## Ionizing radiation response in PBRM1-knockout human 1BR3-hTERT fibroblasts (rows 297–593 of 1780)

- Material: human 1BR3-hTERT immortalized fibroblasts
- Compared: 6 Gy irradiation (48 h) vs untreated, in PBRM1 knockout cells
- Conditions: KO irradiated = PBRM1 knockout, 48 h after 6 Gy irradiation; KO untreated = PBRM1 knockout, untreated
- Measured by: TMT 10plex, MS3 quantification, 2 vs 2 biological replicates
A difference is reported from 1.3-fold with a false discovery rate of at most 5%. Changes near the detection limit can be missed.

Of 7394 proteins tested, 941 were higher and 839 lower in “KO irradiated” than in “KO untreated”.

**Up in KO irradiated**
XPC (DNA repair protein complementing XP-C cells): 2-fold, 2/2 agree; C4A (Complement C4-A): 2-fold, 2/2 agree; TLR3 (Toll-like receptor 3): 2-fold, 2/2 agree; REV3L (DNA polymerase zeta catalytic subunit): 2-fold, 2/2 agree; CRELD1 (Protein disulfide isomerase CRELD1): 2-fold, 2/2 agree; DTNA (Dystrobrevin alpha): 2-fold, 2/2 agree; LOXL2 (Lysyl oxidase homolog 2): 2-fold, 2/2 agree; CTSD (Cathepsin D): 2-fold, 2/2 agree; NIPSNAP1 (Protein NipSnap homolog 1): 2-fold, 2/2 agree; ACSS3 (Acyl-CoA synthetase short-chain family member 3, mitochondrial): 2-fold, 2/2 agree.
IFITM3 (Interferon-induced transmembrane protein 3): 2-fold, 2/2 agree; GAA (Lysosomal alpha-glucosidase): 2-fold, 2/2 agree; HMGCL (Hydroxymethylglutaryl-CoA lyase, mitochondrial): 2-fold, 2/2 agree; H6PD (GDH/6PGL endoplasmic bifunctional protein): 2-fold, 2/2 agree; DNASE2 (Deoxyribonuclease-2-alpha): 2-fold, 2/2 agree; PSD3 (PH and SEC7 domain-containing protein 3): 2-fold, 2/2 agree; GLB1 (Beta-galactosidase): 2-fold, 2/2 agree; GM2A (Ganglioside GM2 activator): 2-fold, 2/2 agree; SMPDL3A (Cyclic GMP-AMP phosphodiesterase SMPDL3A): 2-fold, 2/2 agree; PRCP (Lysosomal Pro-X carboxypeptidase): 2-fold, 2/2 agree.
PCDH18 (Protocadherin-18): 2-fold, 2/2 agree; TNFRSF10B (Tumor necrosis factor receptor superfamily member 10B): 2-fold, 2/2 agree; SARAF (Store-operated calcium entry-associated regulatory factor): 2-fold, 2/2 agree; ALDH1L2 (Mitochondrial 10-formyltetrahydrofolate dehydrogenase): 2-fold, 2/2 agree; TRPC4AP (Short transient receptor potential channel 4-associated protein): 2-fold, 2/2 agree; ALDH6A1 (Methylmalonate-semialdehyde/malonate-semialdehyde dehydrogenase [acylating], mitochondrial): 2-fold, 2/2 agree; RETSAT (All-trans-retinol 13,14-reductase): 2-fold, 2/2 agree; GLT8D2 (Glycosyltransferase 8 domain-containing protein 2): 2-fold, 2/2 agree; SHISA4 (Protein shisa-4): 2-fold, 2/2 agree; ACAD11 (Acyl-CoA dehydrogenase family member 11): 2-fold, 2/2 agree.
MMP24OS (Protein MMP24OS): 1.9-fold, 2/2 agree; TRIM22 (E3 ubiquitin-protein ligase TRIM22): 1.9-fold, 2/2 agree; PHYH (Phytanoyl-CoA dioxygenase, peroxisomal): 1.9-fold, 2/2 agree; RECK (Reversion-inducing cysteine-rich protein with Kazal motifs): 1.9-fold, 2/2 agree; P2RX4 (P2X purinoceptor 4): 1.9-fold, 2/2 agree; LAMB2 (Laminin subunit beta-2): 1.9-fold, 2/2 agree; GPNMB (Transmembrane glycoprotein NMB): 1.9-fold, 2/2 agree; FKBP9 (Peptidyl-prolyl cis-trans isomerase FKBP9): 1.9-fold, 2/2 agree; RAB27B (Ras-related protein Rab-27B): 1.9-fold, 2/2 agree; HEXA (Beta-hexosaminidase subunit alpha): 1.9-fold, 2/2 agree.
GYPC (Glycophorin-C): 1.9-fold, 2/2 agree; CST3 (Cystatin-C): 1.9-fold, 2/2 agree; CXCL12 (Stromal cell-derived factor 1): 1.9-fold, 2/2 agree; P4HA2 (Prolyl 4-hydroxylase subunit alpha-2): 1.9-fold, 2/2 agree; HINT3 (Adenosine 5'-monophosphoramidase HINT3): 1.9-fold, 2/2 agree; CD276 (CD276 antigen): 1.9-fold, 2/2 agree; ARSD (Arylsulfatase D): 1.9-fold, 2/2 agree; ABCD1 (ATP-binding cassette sub-family D member 1): 1.9-fold, 2/2 agree; STOM (Stomatin): 1.9-fold, 2/2 agree; MRC2 (C-type mannose receptor 2): 1.9-fold, 2/2 agree.
MPV17 (Mitochondrial inner membrane protein Mpv17): 1.9-fold, 2/2 agree; TMED3 (Transmembrane emp24 domain-containing protein 3): 1.9-fold, 2/2 agree; ANPEP (Aminopeptidase N): 1.9-fold, 2/2 agree; PLD3 (5'-3' exonuclease PLD3): 1.9-fold, 2/2 agree; CLCN6 (H(+)/Cl(-) exchange transporter 6): 1.9-fold, 2/2 agree; GBA1 (Lysosomal acid glucosylceramidase): 1.9-fold, 2/2 agree; PCCA (Propionyl-CoA carboxylase alpha chain, mitochondrial): 1.9-fold, 2/2 agree; ECH1 (Delta(3,5)-Delta(2,4)-dienoyl-CoA isomerase, mitochondrial): 1.9-fold, 2/2 agree; KLC4 (Kinesin light chain 4): 1.8-fold, 2/2 agree; NUDT12 (NAD-capped RNA hydrolase NUDT12): 1.8-fold, 2/2 agree.
PCDHGB7 (Protocadherin gamma-B7): 1.8-fold, 2/2 agree; SPATA20 (Spermatogenesis-associated protein 20): 1.8-fold, 2/2 agree; SDF4 (45 kDa calcium-binding protein): 1.8-fold, 2/2 agree; PDIA5 (Protein disulfide-isomerase A5): 1.8-fold, 2/2 agree; SYNPO (Synaptopodin): 1.8-fold, 2/2 agree; MOXD1 (DBH-like monooxygenase protein 1): 1.8-fold, 2/2 agree; FBXL20 (F-box/LRR-repeat protein 20): 1.8-fold, 2/2 agree; RAB13 (Ras-related protein Rab-13): 1.8-fold, 2/2 agree; CPNE7 (Copine-7): 1.8-fold, 2/2 agree; HEXB (Beta-hexosaminidase subunit beta): 1.8-fold, 2/2 agree.
SLC35F5 (Solute carrier family 35 member F5): 1.8-fold, 2/2 agree; SURF6 (Surfeit locus protein 6): 1.8-fold, 2/2 agree; TMEM205 (Transmembrane protein 205): 1.8-fold, 2/2 agree; TSPAN6 (Tetraspanin-6): 1.8-fold, 2/2 agree; EHD3 (EH domain-containing protein 3): 1.8-fold, 2/2 agree; STING1 (Stimulator of interferon genes protein): 1.8-fold, 2/2 agree; BTN3A2 (Butyrophilin subfamily 3 member A2): 1.8-fold, 2/2 agree; ADAMTSL1 (ADAMTS-like protein 1): 1.8-fold, 2/2 agree; MYLK (Myosin light chain kinase, smooth muscle): 1.8-fold, 2/2 agree; MARVELD1 (MARVEL domain-containing protein 1): 1.8-fold, 2/2 agree.
COX7A2 (Cytochrome c oxidase subunit 7A2, mitochondrial): 1.8-fold, 2/2 agree; ARL15 (ADP-ribosylation factor-like protein 15): 1.8-fold, 2/2 agree; CALCOCO1 (Calcium-binding and coiled-coil domain-containing protein 1): 1.8-fold, 2/2 agree; PLSCR3 (Phospholipid scramblase 3): 1.8-fold, 2/2 agree; ASAH1 (Acid ceramidase): 1.8-fold, 2/2 agree; PLXNB2 (Plexin-B2): 1.8-fold, 2/2 agree; NME3 (Nucleoside diphosphate kinase 3): 1.8-fold, 2/2 agree; CTSZ (Cathepsin Z): 1.8-fold, 2/2 agree; CD81 (CD81 antigen): 1.8-fold, 2/2 agree; SV2A (Synaptic vesicle glycoprotein 2A): 1.8-fold, 2/2 agree.
GSN (Gelsolin): 1.8-fold, 2/2 agree; ZCCHC7 (Zinc finger CCHC domain-containing protein 7): 1.8-fold, 2/2 agree; PPIC (Peptidyl-prolyl cis-trans isomerase C): 1.8-fold, 2/2 agree; NPHP3 (Nephrocystin-3): 1.8-fold, 2/2 agree; CYBRD1 (Plasma membrane ascorbate-dependent reductase CYBRD1): 1.8-fold, 2/2 agree; SLC26A11 (Sodium-independent sulfate anion transporter): 1.8-fold, 2/2 agree; TK2 (Thymidine kinase 2, mitochondrial): 1.8-fold, 2/2 agree; GALNS (N-acetylgalactosamine-6-sulfatase): 1.8-fold, 2/2 agree; ITPR2 (Inositol 1,4,5-trisphosphate-gated calcium channel ITPR2): 1.8-fold, 2/2 agree; DGLUCY (D-glutamate cyclase, mitochondrial): 1.8-fold, 2/2 agree.
CASP1 (Caspase-1): 1.8-fold, 2/2 agree; EI24 (Etoposide-induced protein 2.4 homolog): 1.8-fold, 2/2 agree; SNX18 (Sorting nexin-18): 1.8-fold, 2/2 agree; ISOC2 (Isochorismatase domain-containing protein 2): 1.8-fold, 2/2 agree; MXRA5 (Matrix-remodeling-associated protein 5): 1.8-fold, 2/2 agree; PLA2G15 (Lysosomal phospholipase A and acyltransferase): 1.8-fold, 2/2 agree; HIBADH (3-hydroxyisobutyrate dehydrogenase, mitochondrial): 1.8-fold, 2/2 agree; ACOT1 (Acyl-coenzyme A thioesterase 1): 1.8-fold, 2/2 agree; TMEM63B (Mechanosensitive cation channel TMEM63B): 1.8-fold, 2/2 agree; GSTK1 (Glutathione S-transferase kappa 1): 1.8-fold, 2/2 agree.
SLC30A1 (Proton-coupled zinc antiporter SLC30A1): 1.7-fold, 2/2 agree; LRRC32 (Transforming growth factor beta activator LRRC32): 1.7-fold, 2/2 agree; PCYOX1 (Prenylcysteine oxidase 1): 1.7-fold, 2/2 agree; TSPAN10 (Tetraspanin-10): 1.7-fold, 2/2 agree; OSBPL3 (Oxysterol-binding protein-related protein 3): 1.7-fold, 2/2 agree; ACY1 (Aminoacylase-1): 1.7-fold, 2/2 agree; FRMD8 (FERM domain-containing protein 8): 1.7-fold, 2/2 agree; SFXN3 (Sideroflexin-3): 1.7-fold, 2/2 agree; WIPI1 (WD repeat domain phosphoinositide-interacting protein 1): 1.7-fold, 2/2 agree; VAMP5 (Vesicle-associated membrane protein 5): 1.7-fold, 2/2 agree.
LHFPL2 (LHFPL tetraspan subfamily member 2 protein): 1.7-fold, 2/2 agree; GLMP (Glycosylated lysosomal membrane protein): 1.7-fold, 2/2 agree; LGALS3 (Galectin-3): 1.7-fold, 2/2 agree; PTK7 (Inactive tyrosine-protein kinase 7): 1.7-fold, 2/2 agree; POFUT2 (GDP-fucose protein O-fucosyltransferase 2): 1.7-fold, 2/2 agree; FAM8A1 (Protein FAM8A1): 1.7-fold, 2/2 agree; APH1A (Gamma-secretase subunit APH-1A): 1.7-fold, 2/2 agree; CAT (Catalase): 1.7-fold, 2/2 agree; SLC26A6 (Solute carrier family 26 member 6): 1.7-fold, 2/2 agree; RCN1 (Reticulocalbin-1): 1.7-fold, 2/2 agree.
HSD17B12 (Very-long-chain 3-oxoacyl-CoA reductase): 1.7-fold, 2/2 agree; FKBP7 (Peptidyl-prolyl cis-trans isomerase FKBP7): 1.7-fold, 2/2 agree; UQCC1 (Ubiquinol-cytochrome c reductase complex assembly factor 1): 1.7-fold, 2/2 agree; COL1A2 (Collagen alpha-2(I) chain): 1.7-fold, 2/2 agree; SCPEP1 (Retinoid-inducible serine carboxypeptidase): 1.7-fold, 2/2 agree; COL5A2 (Collagen alpha-2(V) chain): 1.7-fold, 2/2 agree; STAT2 (Signal transducer and activator of transcription 2): 1.7-fold, 2/2 agree; LTBR (Tumor necrosis factor receptor superfamily member 3): 1.7-fold, 2/2 agree; FAM210B (Protein FAM210B, mitochondrial): 1.7-fold, 2/2 agree; AMACR (Alpha-methylacyl-CoA racemase): 1.7-fold, 2/2 agree.
SLC44A1 (Choline transporter-like protein 1): 1.7-fold, 2/2 agree; MXRA8 (Matrix remodeling-associated protein 8): 1.7-fold, 2/2 agree; MSRB2 (Methionine-R-sulfoxide reductase B2, mitochondrial): 1.7-fold, 2/2 agree; ADAM17 (Disintegrin and metalloproteinase domain-containing protein 17): 1.7-fold, 2/2 agree; PLOD1 (Procollagen-lysine,2-oxoglutarate 5-dioxygenase 1): 1.7-fold, 2/2 agree; PC (Pyruvate carboxylase, mitochondrial): 1.7-fold, 2/2 agree; AK3 (GTP:AMP phosphotransferase AK3, mitochondrial): 1.7-fold, 2/2 agree; ALDH4A1 (Delta-1-pyrroline-5-carboxylate dehydrogenase, mitochondrial): 1.7-fold, 2/2 agree.

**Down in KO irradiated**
TTC31 (Tetratricopeptide repeat protein 31): 2.4-fold, 2/2 agree; KIF20A (Kinesin-like protein KIF20A): 2.4-fold, 2/2 agree; FOXC2 (Forkhead box protein C2): 2.4-fold, 2/2 agree; CENPQ (Centromere protein Q): 2.4-fold, 2/2 agree; PROSER2 (Proline and serine-rich protein 2): 2.4-fold, 2/2 agree; USP1 (Ubiquitin carboxyl-terminal hydrolase 1): 2.4-fold, 2/2 agree; POLE3 (DNA polymerase epsilon subunit 3): 2.4-fold, 2/2 agree; CETN3 (Centrin-3): 2.4-fold, 2/2 agree; GINS2 (DNA replication complex GINS protein PSF2): 2.4-fold, 2/2 agree; MND1 (Meiotic nuclear division protein 1 homolog): 2.4-fold, 2/2 agree; HMMR (Hyaluronan mediated motility receptor): 2.4-fold, 2/2 agree; CAMK4 (Calcium/calmodulin-dependent protein kinase type IV): 2.4-fold, 2/2 agree; CKS1B (Cyclin-dependent kinases regulatory subunit 1): 2.4-fold, 2/2 agree; APOBEC3B (DNA dC->dU-editing enzyme APOBEC-3B): 2.4-fold, 2/2 agree; POLD1 (DNA polymerase delta catalytic subunit): 2.3-fold, 2/2 agree; DLGAP5 (Disks large-associated protein 5): 2.3-fold, 2/2 agree; CDCA3 (Cell division cycle-associated protein 3): 2.3-fold, 2/2 agree; HPF1 (Histone PARylation factor 1): 2.3-fold, 2/2 agree; PRIMPOL (DNA-directed primase/polymerase protein): 2.3-fold, 2/2 agree; GAS2L3 (GAS2-like protein 3): 2.3-fold, 2/2 agree; CCNDBP1 (Cyclin-D1-binding protein 1): 2.3-fold, 2/2 agree; MSH2 (DNA mismatch repair protein Msh2): 2.3-fold, 2/2 agree; CRY1 (Cryptochrome-1): 2.3-fold, 2/2 agree; CDCA7L (Cell division cycle-associated 7-like protein): 2.3-fold, 2/2 agree; PODXL (Podocalyxin): 2.3-fold, 2/2 agree; EZH2 (Histone-lysine N-methyltransferase EZH2): 2.3-fold, 2/2 agree; TEX30 (Testis-expressed protein 30): 2.3-fold, 2/2 agree; KPNA2 (Importin subunit alpha-1): 2.3-fold, 2/2 agree.
NDC80 (Kinetochore protein NDC80 homolog): 2.2-fold, 2/2 agree; IFRD2 (Interferon-related developmental regulator 2): 2.2-fold, 2/2 agree; MKLN1 (Muskelin): 2.2-fold, 2/2 agree; SLX9 (Ribosome biogenesis protein SLX9 homolog): 2.2-fold, 2/2 agree; PPP2R1B (Serine/threonine-protein phosphatase 2A 65 kDa regulatory subunit A beta isoform): 2.2-fold, 2/2 agree; CKAP2 (Cytoskeleton-associated protein 2): 2.2-fold, 2/2 agree; ZNF24 (Zinc finger protein 24): 2.2-fold, 2/2 agree; FEN1 (Flap endonuclease 1): 2.2-fold, 2/2 agree; KIF20B (Kinesin-like protein KIF20B): 2.2-fold, 2/2 agree; AXL (Tyrosine-protein kinase receptor UFO): 2.2-fold, 2/2 agree; UCK2 (Uridine-cytidine kinase 2): 2.2-fold, 2/2 agree; PINX1 (PIN2/TERF1-interacting telomerase inhibitor 1): 2.2-fold, 2/2 agree; MAD2L1 (Mitotic spindle assembly checkpoint protein MAD2A): 2.2-fold, 2/2 agree; NRGN (Neurogranin): 2.2-fold, 2/2 agree; MLH1 (DNA mismatch repair protein Mlh1): 2.2-fold, 2/2 agree; RNASEH2A (Ribonuclease H2 subunit A): 2.2-fold, 2/2 agree; NUF2 (Kinetochore protein Nuf2): 2.2-fold, 2/2 agree; NR2C2AP (Nuclear receptor 2C2-associated protein): 2.2-fold, 2/2 agree; HAUS1 (HAUS augmin-like complex subunit 1): 2.2-fold, 2/2 agree; HAUS8 (HAUS augmin-like complex subunit 8): 2.1-fold, 2/2 agree; C9orf78 (Splicing factor C9orf78): 2.1-fold, 2/2 agree; MBD3 (Methyl-CpG-binding domain protein 3): 2.1-fold, 2/2 agree; HIRIP3 (HIRA-interacting protein 3): 2.1-fold, 2/2 agree; PMS1 (PMS1 protein homolog 1): 2.1-fold, 2/2 agree; RFC5 (Replication factor C subunit 5): 2.1-fold, 2/2 agree; KLHL42 (Kelch-like protein 42): 2.1-fold, 2/2 agree; TONSL (Tonsoku-like protein): 2.1-fold, 2/2 agree; CGGBP1 (CGG triplet repeat-binding protein 1): 2.1-fold, 2/2 agree.
ALMS1 (Centrosome-associated protein ALMS1): 2.1-fold, 2/2 agree; BAZ1A (Bromodomain adjacent to zinc finger domain protein 1A): 2.1-fold, 2/2 agree; FAM111A (Serine protease FAM111A): 2.1-fold, 2/2 agree; ING5 (Inhibitor of growth protein 5): 2.1-fold, 2/2 agree; QSER1 (Glutamine and serine-rich protein 1): 2.1-fold, 2/2 agree; RFC1 (Replication factor C subunit 1): 2.1-fold, 2/2 agree; MIS12 (Protein MIS12 homolog): 2.1-fold, 2/2 agree; RACGAP1 (Rac GTPase-activating protein 1): 2.1-fold, 2/2 agree; MAZ (Myc-associated zinc finger protein): 2.1-fold, 2/2 agree; CTDSPL2 (CTD small phosphatase-like protein 2): 2.1-fold, 2/2 agree; KIF15 (Kinesin-like protein KIF15): 2-fold, 2/2 agree; CCN2 (CCN family member 2): 2-fold, 2/2 agree; CEP97 (Centrosomal protein of 97 kDa): 2-fold, 2/2 agree; SLFN11 (Schlafen family member 11): 2-fold, 2/2 agree; CKS2 (Cyclin-dependent kinases regulatory subunit 2): 2-fold, 2/2 agree; ZNHIT6 (Box C/D snoRNA protein 1): 2-fold, 2/2 agree; TPM2 (Tropomyosin beta chain): 2-fold, 2/2 agree; TPM1 (Tropomyosin alpha-1 chain): 2-fold, 2/2 agree; MEA1 (Male-enhanced antigen 1): 2-fold, 2/2 agree; LIN9 (Protein lin-9 homolog): 2-fold, 2/2 agree; RFC4 (Replication factor C subunit 4): 2-fold, 2/2 agree; VRK1 (Serine/threonine-protein kinase VRK1): 2-fold, 2/2 agree; CIP2A (Protein CIP2A): 2-fold, 2/2 agree; TELO2 (Telomere length regulation protein TEL2 homolog): 2-fold, 2/2 agree; RTF2 (Replication termination factor 2): 2-fold, 2/2 agree; KIAA1143 (Uncharacterized protein KIAA1143): 2-fold, 2/2 agree; GPATCH4 (G patch domain-containing protein 4): 2-fold, 2/2 agree; RNASEH2B (Ribonuclease H2 subunit B): 2-fold, 2/2 agree.
SDHAF2 (Succinate dehydrogenase assembly factor 2, mitochondrial): 2-fold, 2/2 agree; LIN54 (Protein lin-54 homolog): 2-fold, 2/2 agree; PLXNA2 (Plexin-A2): 2-fold, 2/2 agree; SH3RF1 (E3 ubiquitin-protein ligase SH3RF1): 2-fold, 2/2 agree; RFC2 (Replication factor C subunit 2): 2-fold, 2/2 agree; WBP4 (WW domain-binding protein 4): 2-fold, 2/2 agree; MMS22L (Protein MMS22-like): 2-fold, 2/2 agree; DDX21 (Nucleolar RNA helicase 2): 2-fold, 2/2 agree; SPAG7 (Sperm-associated antigen 7): 2-fold, 2/2 agree; ZNF217 (Zinc finger protein 217): 1.9-fold, 2/2 agree; SAAL1 (Protein SAAL1): 1.9-fold, 2/2 agree; KIF23 (Kinesin-like protein KIF23): 1.9-fold, 2/2 agree; FOXJ2 (Forkhead box protein J2): 1.9-fold, 2/2 agree; WRAP53 (Telomerase Cajal body protein 1): 1.9-fold, 2/2 agree; PTMA (Prothymosin alpha): 1.9-fold, 2/2 agree; SPC25 (Kinetochore protein Spc25): 1.9-fold, 2/2 agree; HAUS7 (HAUS augmin-like complex subunit 7): 1.9-fold, 2/2 agree; POC1A (POC1 centriolar protein homolog A): 1.9-fold, 2/2 agree; ZWILCH (Protein zwilch homolog): 1.9-fold, 2/2 agree; CUEDC2 (CUE domain-containing protein 2): 1.9-fold, 2/2 agree; C9orf40 (Uncharacterized protein C9orf40): 1.9-fold, 2/2 agree; POLD2 (DNA polymerase delta subunit 2): 1.9-fold, 2/2 agree; NOSIP (Nitric oxide synthase-interacting protein): 1.9-fold, 2/2 agree; CENPS (Centromere protein S): 1.9-fold, 2/2 agree; NSL1 (Kinetochore-associated protein NSL1 homolog): 1.9-fold, 2/2 agree; DUT (Deoxyuridine 5'-triphosphate nucleotidohydrolase, mitochondrial): 1.9-fold, 2/2 agree; CHRAC1 (Chromatin accessibility complex protein 1): 1.9-fold, 2/2 agree; SPC24 (Kinetochore protein Spc24): 1.9-fold, 2/2 agree.
MAGI3 (Membrane-associated guanylate kinase, WW and PDZ domain-containing protein 3): 1.9-fold, 2/2 agree; ZBTB11 (Zinc finger and BTB domain-containing protein 11): 1.9-fold, 2/2 agree; ZFHX4 (Zinc finger homeobox protein 4): 1.9-fold, 2/2 agree; HUS1 (Checkpoint protein HUS1): 1.9-fold, 2/2 agree; PTX3 (Pentraxin-related protein PTX3): 1.9-fold, 2/2 agree; OGFOD1 (Prolyl 3-hydroxylase OGFOD1): 1.9-fold, 2/2 agree; H1-3 (Histone H1.3): 1.9-fold, 2/2 agree; DIMT1 (Dimethyladenosine transferase): 1.9-fold, 2/2 agree; ZBED1 (E3 SUMO-protein ligase ZBED1): 1.9-fold, 2/2 agree; MEX3D (RNA-binding protein MEX3D): 1.9-fold, 2/2 agree; FAIM (Fas apoptotic inhibitory molecule 1): 1.9-fold, 2/2 agree; SUZ12 (Polycomb protein SUZ12): 1.9-fold, 2/2 agree; WRN (Bifunctional 3'-5' exonuclease/ATP-dependent helicase WRN): 1.9-fold, 2/2 agree; TRIR (Telomerase RNA component interacting RNase): 1.9-fold, 2/2 agree; TDP1 (Tyrosyl-DNA phosphodiesterase 1): 1.9-fold, 2/2 agree; SCML2 (Sex comb on midleg-like protein 2): 1.9-fold, 2/2 agree; SMARCC1 (SWI/SNF complex subunit SMARCC1): 1.9-fold, 2/2 agree; FAM83G (Protein FAM83G): 1.9-fold, 2/2 agree; ORC5 (Origin recognition complex subunit 5): 1.9-fold, 2/2 agree; TCHP (Trichoplein keratin filament-binding protein): 1.9-fold, 2/2 agree; UAP1 (UDP-N-acetylhexosamine pyrophosphorylase): 1.8-fold, 2/2 agree; ORC4 (Origin recognition complex subunit 4): 1.8-fold, 2/2 agree; FRG1 (Protein FRG1): 1.8-fold, 2/2 agree; GRPEL2 (GrpE protein homolog 2, mitochondrial): 1.8-fold, 2/2 agree; EIF1AD (Probable RNA-binding protein EIF1AD): 1.8-fold, 2/2 agree; ELL2 (RNA polymerase II elongation factor ELL2): 1.8-fold, 2/2 agree; TSEN15 (tRNA-splicing endonuclease subunit Sen15): 1.8-fold, 2/2 agree; PIAS1 (E3 SUMO-protein ligase PIAS1): 1.8-fold, 2/2 agree.
CCDC61 (Centrosomal protein CCDC61): 1.8-fold, 2/2 agree; TMA16 (Translation machinery-associated protein 16): 1.8-fold, 2/2 agree; PPP1R35 (Protein phosphatase 1 regulatory subunit 35): 1.8-fold, 2/2 agree; TMPO (Lamina-associated polypeptide 2, isoform alpha): 1.8-fold, 2/2 agree; KANSL3 (KAT8 regulatory NSL complex subunit 3): 1.8-fold, 2/2 agree; KAT5 (Histone acetyltransferase KAT5): 1.8-fold, 2/2 agree; RPA1 (Replication protein A 70 kDa DNA-binding subunit): 1.8-fold, 2/2 agree; BAZ1B (Tyrosine-protein kinase BAZ1B): 1.8-fold, 2/2 agree; RFC3 (Replication factor C subunit 3): 1.8-fold, 2/2 agree.